Protein phosphatase PPM9, putative (PF3D7_0520100) in Plasmodium falciparum

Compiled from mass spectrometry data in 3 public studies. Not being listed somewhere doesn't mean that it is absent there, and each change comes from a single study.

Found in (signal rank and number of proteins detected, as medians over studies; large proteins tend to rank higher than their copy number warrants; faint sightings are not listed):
asexual blood stage (Plasmodium falciparum with Homo sapiens): #1900 of 5900 (1 study)
cultured cells: #1800 of 3800 (2 studies, 1500 to 2000)
gametocytes: #2000 of 4300 (1 study)

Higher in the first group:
GID2 knockout vs wild type [Plasmodium falciparum parasites in cultured human red blood cells, whole cell lysate]: 1.6x (n=5)